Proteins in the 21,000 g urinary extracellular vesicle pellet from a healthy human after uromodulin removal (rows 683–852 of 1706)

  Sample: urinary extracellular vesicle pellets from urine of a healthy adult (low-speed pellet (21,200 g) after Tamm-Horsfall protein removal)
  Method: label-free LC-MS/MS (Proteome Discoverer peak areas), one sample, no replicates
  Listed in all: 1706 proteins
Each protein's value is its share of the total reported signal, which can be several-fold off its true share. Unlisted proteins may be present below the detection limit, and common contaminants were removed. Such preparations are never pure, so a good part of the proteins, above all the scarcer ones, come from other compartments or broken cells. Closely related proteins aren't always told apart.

Calcium/calmodulin-dependent protein kinase (CaM kinase) II delta, isoform CRA_e (CAMK2D) [D6R938]: 0.019%; Proteasome subunit beta type-6 (PSMB6) [P28072]: 0.019%, usual location: cytoplasm and nucleus; Ubiquitin-conjugating enzyme E2 variant 1 (UBE2V1) [Q13404]: 0.019%, usual location: nucleus; S-adenosylmethionine synthase isoform type-2 (MAT2A) [P31153]: 0.019%; ATP synthase F(1) complex subunit beta, mitochondrial (ATP5F1B) [P06576]: 0.019%, usual location: mitochondrion; Collagen alpha-1(XV) chain (COL15A1) [A0A087X0K0]: 0.019%; Cytochrome b5 (CYB5A) [P00167]: 0.019%, usual location: endoplasmic reticulum and microsome membrane; Cytosolic purine 5'-nucleotidase (NT5C2) [P49902]: 0.019%, usual location: cytoplasm and cytosol; Putative peptidyl-tRNA hydrolase PTRHD1 (PTRHD1) [Q6GMV3]: 0.019%.
ATP-dependent 6-phosphofructokinase, liver type (PFKL) [P17858]: 0.019%, usual location: cytoplasm; Tetraspanin-3 (TSPAN3) [O60637]: 0.019%, usual location: membrane; Lysosome membrane protein 2 (SCARB2) [A0A1W2PPX5]: 0.019%; Cysteine and glycine-rich protein 1 (CSRP1) [P21291]: 0.019%, usual location: nucleus; ADP-ribosylation factor-like protein 8A (ARL8A) [Q96BM9]: 0.019%, usual location: late endosome membrane and lysosome; Alpha-2-macroglobulin (A2M) [P01023]: 0.018%, usual location: secreted; Serine/threonine-protein kinase TAO1 (TAOK1) [Q7L7X3]: 0.018%, usual location: cytoplasm; Follistatin-related protein 1 (FSTL1) [Q12841]: 0.018%, usual location: secreted; Vesicle-fusing ATPase (NSF) [I3L0N3]: 0.018%.
Prominin-1 (PROM1) [O43490]: 0.018%, usual location: apical cell membrane and cell projection; Angiotensin-converting enzyme 2 (ACE2) [Q9BYF1]: 0.018%, usual location: secreted and cell membrane; Ras-related protein Rab-21 (RAB21) [Q9UL25]: 0.018%, usual location: endoplasmic reticulum and Golgi; Nucleosome assembly protein 1-like 1 (NAP1L1) [H0YHC3]: 0.018%; Serine/threonine-protein kinase TAO3 (TAOK3) [Q9H2K8]: 0.018%, usual location: cytoplasm and cell membrane; Protein S100-A13 (S100A13) [Q99584]: 0.018%, usual location: cytoplasm and secreted; Eukaryotic translation initiation factor 4H (EIF4H) [Q15056]: 0.018%, usual location: cytoplasm and perinuclear region; Neutrophil elastase (ELANE) [P08246]: 0.018%, usual location: cytoplasmic vesicle and phagosome; UDP-glucuronosyltransferase 1A9 (UGT1A9) [O60656]: 0.018%, usual location: endoplasmic reticulum.
Tubulin-specific chaperone A (TBCA) [E5RIW3]: 0.018%; Farnesyl pyrophosphate synthase (FDPS) [P14324]: 0.018%, usual location: cytoplasm; Proteasome subunit beta type-7 (PSMB7) [Q99436]: 0.018%, usual location: cytoplasm and nucleus; Lysosomal acid phosphatase (ACP2) [P11117]: 0.018%, usual location: lysosome; Hippocalcin-like protein 1 (HPCAL1) [P37235]: 0.018%, usual location: membrane; Charged multivesicular body protein 1a (CHMP1A) [Q9HD42]: 0.018%, usual location: cytoplasm and endosome membrane; Thiopurine S-methyltransferase (TPMT) [P51580]: 0.018%, usual location: cytoplasm; Fibulin-2 (FBLN2) [P98095]: 0.018%, usual location: secreted and extracellular space; Vacuolar protein sorting-associated protein 35 (VPS35) [Q96QK1]: 0.018%, usual location: cytoplasm and membrane.
Beta-centractin (ACTR1B) [P42025]: 0.018%, usual location: cytoplasm and cytoskeleton; MIT domain-containing protein 1 (MITD1) [Q8WV92]: 0.018%, usual location: late endosome membrane and midbody; Mitogen-activated protein kinase 1 (MAPK1) [P28482]: 0.017%, usual location: cytoplasm and cytoskeleton; Ras-related protein Rab-17 (RAB17) [Q9H0T7]: 0.017%, usual location: recycling endosome membrane and melanosome; Protein NDRG3 (NDRG3) [Q9UGV2]: 0.017%; Protein-L-isoaspartate(D-aspartate) O-methyltransferase (PCMT1) [P22061]: 0.017%, usual location: cytoplasm and cytosol; Ras-related protein Rab-7L1 (RAB29) [O14966]: 0.017%, usual location: cell membrane and cytoplasm; Anoctamin-6 (ANO6) [Q4KMQ2]: 0.017%, usual location: cell membrane; Serine/threonine-protein phosphatase CPPED1 (CPPED1) [Q9BRF8]: 0.017%, usual location: cytoplasm.
Vesicle-associated membrane protein 8 (VAMP8) [Q9BV40]: 0.017%, usual location: lysosome and early endosome membrane; Autophagy protein 5 (ATG5) [A0A1B0GV54]: 0.017%; Protein Niban 2 (NIBAN2) [Q96TA1]: 0.017%, usual location: cytoplasm and cytosol; Vesicular integral-membrane protein VIP36 (LMAN2) [D6RBV2]: 0.017%; Unconventional myosin-Ie (MYO1E) [Q12965]: 0.017%, usual location: cytoplasm and cytoskeleton; Calcium-regulated heat-stable protein 1 (CARHSP1) [Q9Y2V2]: 0.017%, usual location: cytoplasm and p-body; Cullin-associated NEDD8-dissociated protein 1 (CAND1) [Q86VP6]: 0.017%, usual location: cytoplasm and nucleus; Chloride intracellular channel protein 5 (CLIC5) [A0A2R8Y4M1]: 0.017%; Nucleosome assembly protein 1-like 4 (NAP1L4) [Q99733]: 0.017%, usual location: nucleus and cytoplasm.
Apolipoprotein A-II (APOA2) [V9GYG9]: 0.017%; NudC domain-containing protein 2 (NUDCD2) [Q8WVJ2]: 0.017%, usual location: chromosome and centromere; Receptor-type tyrosine-protein phosphatase eta (PTPRJ) [Q12913]: 0.017%, usual location: cell membrane and cell projection; Sorting nexin-2 (SNX2) [O60749]: 0.017%, usual location: early endosome membrane and cell projection; InaD-like protein (PATJ) [Q8NI35]: 0.017%, usual location: cell junction and tight junction; V-type proton ATPase 16 kDa proteolipid subunit c (ATP6V0C) [P27449]: 0.017%, usual location: cytoplasmic vesicle and clathrin-coated vesicle membrane; Ubiquitin-like protein NEDD8 (NEDD8) [Q15843]: 0.017%, usual location: nucleus; Vitamin K-dependent protein Z (PROZ) [P22891]: 0.017%, usual location: secreted; Proteasome subunit beta type-4 (PSMB4) [P28070]: 0.017%, usual location: cytoplasm and nucleus.
Merlin (NF2) [P35240]: 0.016%, usual location: cell projection and filopodium membrane; GMP reductase (GMPR2) [H0YMB3]: 0.016%; Deaminated glutathione amidase (NIT1) [Q86X76]: 0.016%, usual location: mitochondrion and cytoplasm; Protein kinase domain-containing protein (A0A1B0GUL7): 0.016%; Arrestin domain-containing protein 1 (ARRDC1) [Q8N5I2]: 0.016%, usual location: cell membrane; Ribose-phosphate pyrophosphokinase 2 (PRPS2) [P11908]: 0.016%; N-acylglucosamine 2-epimerase (RENBP) [A6NKZ2]: 0.016%; ATP-dependent RNA helicase DDX19A (DDX19A) [I3L352]: 0.016%; Tubulin--tyrosine ligase-like protein 12 (TTLL12) [Q14166]: 0.016%, usual location: cytoplasm and midbody.
Methylmalonate-semialdehyde/malonate-semialdehyde dehydrogenase [acylating], mitochondrial (ALDH6A1) [Q02252]: 0.016%, usual location: mitochondrion; Tandem C2 domains nuclear protein (TC2N) [Q8N9U0]: 0.016%, usual location: nucleus; Vacuolar protein-sorting-associated protein 25 (VPS25) [Q9BRG1]: 0.016%, usual location: cytoplasm and endosome membrane; AP-1 complex subunit beta-1 (AP1B1) [Q10567]: 0.016%, usual location: Golgi and cytoplasmic vesicle; Serine/threonine-protein kinase OSR1 (OXSR1) [O95747]: 0.016%, usual location: cytoplasm; Vesicle-associated membrane protein 3 (VAMP3) [Q15836]: 0.016%, usual location: early endosome membrane and recycling endosome membrane; Galactokinase (GALK1) [P51570]: 0.016%; Specifically androgen-regulated gene protein (SARG) [Q9BW04]: 0.015%, usual location: cytoplasm; Tumor protein D52 (TPD52) [P55327]: 0.015%.
Eukaryotic peptide chain release factor GTP-binding subunit ERF3A (GSPT1) [P15170]: 0.015%; Pyridoxine-5'-phosphate oxidase (PNPO) [J3QQZ9]: 0.015%; BAR/IMD domain-containing adapter protein 2-like 1 (BAIAP2L1) [Q9UHR4]: 0.015%, usual location: cytoplasm and cytoskeleton; Vacuolar protein sorting-associated protein 37B (VPS37B) [Q9H9H4]: 0.015%, usual location: late endosome membrane; 26S proteasome regulatory subunit 6A (PSMC3) [E9PM69]: 0.015%; Plasminogen (PLG) [P00747]: 0.015%, usual location: secreted; Basal cell adhesion molecule (BCAM) [P50895]: 0.015%, usual location: cell membrane; Cytoplasmic FMR1-interacting protein (CYFIP2) [E7EVJ5]: 0.015%; Cytoplasmic FMR1-interacting protein 1 (CYFIP1) [Q7L576]: 0.015%, usual location: cytoplasm and perinuclear region.
Synaptobrevin homolog YKT6 (YKT6) [O15498]: 0.015%, usual location: cytoplasm and cytosol; Polymeric immunoglobulin receptor (PIGR) [P01833]: 0.015%, usual location: cell membrane and secreted; Tyrosine-protein phosphatase non-receptor type 13 (PTPN13) [Q12923]: 0.015%, usual location: cytoplasm and cytoskeleton; Asparagine--tRNA ligase, cytoplasmic (NARS1) [O43776]: 0.015%, usual location: cytoplasm; Ubiquitin carboxyl-terminal hydrolase isozyme L3 (UCHL3) [P15374]: 0.015%, usual location: cytoplasm; Protein S100-A4 (S100A4) [P26447]: 0.015%, usual location: secreted and nucleus; Glutathione S-transferase LANCL1 (LANCL1) [O43813]: 0.015%, usual location: cytoplasm and cell membrane; Vitamin D-binding protein (GC) [P02774]: 0.015%, usual location: secreted; TOM1-like protein 1 (TOM1L1) [J3KQU4]: 0.015%.
Ragulator complex protein LAMTOR1 (LAMTOR1) [Q6IAA8]: 0.015%, usual location: lysosome and late endosome membrane; Small VCP/p97-interacting protein (SVIP) [Q8NHG7]: 0.015%, usual location: membrane and smooth endoplasmic reticulum membrane; Ragulator complex protein LAMTOR3 (LAMTOR3) [Q9UHA4]: 0.015%, usual location: late endosome membrane; Matrix remodeling-associated protein 8 (MXRA8) [Q9BRK3]: 0.015%, usual location: cell membrane and cell junction; Trifunctional purine biosynthetic protein adenosine-3 (GART) [P22102]: 0.015%; Actin-related protein 2/3 complex subunit 5 (ARPC5) [O15511]: 0.015%, usual location: cytoplasm and cytoskeleton; Tryptophan--tRNA ligase, cytoplasmic (WARS1) [P23381]: 0.015%, usual location: cytoplasm; Gamma-synuclein (SNCG) [O76070]: 0.014%, usual location: cytoplasm and perinuclear region; Activator of 90 kDa heat shock protein ATPase homolog 1 (AHSA1) [O95433]: 0.014%, usual location: cytoplasm and cytosol.
Transmembrane 7 superfamily member 3 (TM7SF3) [Q9NS93]: 0.014%, usual location: cell membrane; 60 kDa heat shock protein, mitochondrial (HSPD1) [P10809]: 0.014%, usual location: mitochondrion; Flotillin-1 (FLOT1) [O75955]: 0.014%, usual location: cell membrane and endosome; Cytoplasmic dynein 1 intermediate chain 2 (DYNC1I2) [Q13409]: 0.014%, usual location: cytoplasm and cytoskeleton; C-Jun-amino-terminal kinase-interacting protein 4 (SPAG9) [O60271]: 0.014%, usual location: cytoplasm and perinuclear region; Sulfotransferase 2B1 (SULT2B1) [O00204]: 0.014%, usual location: cytoplasm and cytosol; Apolipoprotein A-V (APOA5) [Q6Q788]: 0.014%, usual location: secreted and early endosome; Sodium-coupled monocarboxylate transporter 2 (SLC5A12) [Q1EHB4]: 0.014%, usual location: apical cell membrane; Neutral alpha-glucosidase AB (GANAB) [Q14697]: 0.014%, usual location: endoplasmic reticulum and Golgi.
Catalase (CAT) [P04040]: 0.014%, usual location: peroxisome; GDP-L-fucose synthase (GFUS) [Q13630]: 0.014%; A-kinase anchor protein 12 (AKAP12) [Q02952]: 0.014%, usual location: cytoplasm and cell cortex; S-phase kinase-associated protein 1 (SKP1) [E5RJR5]: 0.014%; Oxysterol-binding protein 1 (OSBP) [P22059]: 0.014%, usual location: cytoplasm and cytosol; Galectin-3-binding protein (LGALS3BP) [Q08380]: 0.014%, usual location: secreted and extracellular space; Ras GTPase-activating-like protein IQGAP2 (IQGAP2) [F5H7S7]: 0.014%; 26S proteasome regulatory subunit 10B (PSMC6) [P62333]: 0.014%, usual location: cytoplasm and nucleus; Fatty acid-binding protein 5 (FABP5) [Q01469]: 0.014%, usual location: cytoplasm and nucleus.
Glucosamine-6-phosphate deaminase 1 (GNPDA1) [P46926]: 0.014%, usual location: cytoplasm; Pro-cathepsin H (CTSH) [A0A087X0D5]: 0.014%; Hepatocyte growth factor-regulated tyrosine kinase substrate (HGS) [O14964]: 0.014%, usual location: cytoplasm and early endosome membrane; S-methyl-5'-thioadenosine phosphorylase (MTAP) [Q13126]: 0.014%, usual location: cytoplasm and nucleus; GMP reductase 1 (GMPR) [P36959]: 0.014%; Calcium-binding protein 39-like (CAB39L) [Q9H9S4]: 0.014%; Kinesin-like protein KIF3A (KIF3A) [Q9Y496]: 0.014%, usual location: cytoplasm and cytoskeleton; Proteasome subunit beta type-1 (PSMB1) [P20618]: 0.014%, usual location: cytoplasm and nucleus; Proteasome subunit beta type-3 (PSMB3) [A0A087WUL2]: 0.014%.
Nuclear transport factor 2 (NUTF2) [P61970]: 0.014%, usual location: cytoplasm and cytosol; Villin-1 (VIL1) [P09327]: 0.014%, usual location: cytoplasm and cytoskeleton; Ragulator complex protein LAMTOR5 (LAMTOR5) [O43504]: 0.014%, usual location: lysosome and cytoplasm; Ribose-phosphate pyrophosphokinase 1 (PRPS1) [B1ALA9]: 0.014%; Lysophospholipase D GDPD3 (GDPD3) [Q7L5L3]: 0.013%, usual location: membrane and cytoplasm; Phospholipid-transporting ATPase IA (ATP8A1) [Q9Y2Q0]: 0.013%, usual location: cytoplasmic vesicle and secretory vesicle; Osteoclast-stimulating factor 1 (OSTF1) [Q92882]: 0.013%, usual location: cytoplasm; Bile salt export pump (ABCB11) [Q53S60]: 0.013%; ATP synthase F(1) complex subunit alpha, mitochondrial (ATP5F1A) [P25705]: 0.013%, usual location: mitochondrion and cell membrane.
Transaldolase (TALDO1) [F2Z393]: 0.013%; Epidermal growth factor receptor kinase substrate 8-like protein 1 (EPS8L1) [Q8TE68]: 0.013%, usual location: cytoplasm; MARCKS-related protein (MARCKSL1) [P49006]: 0.013%, usual location: cytoplasm and cytoskeleton; Sepiapterin reductase (SPR) [P35270]: 0.013%, usual location: cytoplasm; Superoxide dismutase [Cu-Zn] (SOD1) [P00441]: 0.013%, usual location: cytoplasm and nucleus; 5'(3')-deoxyribonucleotidase, cytosolic type (NT5C) [Q8TCD5]: 0.013%, usual location: cytoplasm; Fibrinogen alpha chain (FGA) [P02671]: 0.013%, usual location: secreted; Leukocyte elastase inhibitor (SERPINB1) [P30740]: 0.013%, usual location: secreted and cytoplasm; Collagen alpha-1(VI) chain (COL6A1) [A0A087X0S5]: 0.013%.
Eukaryotic translation initiation factor 6 (EIF6) [P56537]: 0.013%, usual location: cytoplasm and nucleus; Adapter SH3BGRL (SH3BGRL) [O75368]: 0.013%, usual location: cytoplasm and cytosol; 26S proteasome non-ATPase regulatory subunit 7 (PSMD7) [H3BNT7]: 0.013%; Probable phospholipid-transporting ATPase IIA (ATP9A) [O75110]: 0.013%, usual location: early endosome membrane and recycling endosome membrane; Methyltransferase-like protein 7A (METTL7A) [H0YI09]: 0.013%; Actin nucleation-promoting factor WASL (WASL) [O00401]: 0.013%, usual location: cytoplasm and cytoskeleton; Ras-related protein Rab-32 (RAB32) [Q13637]: 0.013%, usual location: mitochondrion and cytoplasmic vesicle; Neural proliferation differentiation and control protein 1 (NPDC1) [Q9NQX5]: 0.013%, usual location: membrane; Phosphoenolpyruvate carboxykinase, cytosolic [GTP] (PCK1) [P35558]: 0.013%, usual location: cytoplasm and cytosol.
Twinfilin-2 (TWF2) [Q6IBS0]: 0.013%, usual location: cytoplasm and cytoskeleton; Dynein light chain roadblock-type 1 (DYNLRB1) [Q9NP97]: 0.013%, usual location: cytoplasm and cytoskeleton; ADP/ATP translocase 2 (SLC25A5) [P05141]: 0.013%, usual location: mitochondrion and membrane; Breast carcinoma-amplified sequence 1 (BCAS1) [O75363]: 0.013%, usual location: cytoplasm; Histidine-rich glycoprotein (HRG) [P04196]: 0.013%, usual location: secreted; Mechanosensitive cation channel TMEM63A (TMEM63A) [O94886]: 0.013%, usual location: lysosome and early endosome membrane; Filamin-A (FLNA) [Q60FE5]: 0.013%; Dihydropyrimidinase (DPYS) [Q14117]: 0.013%.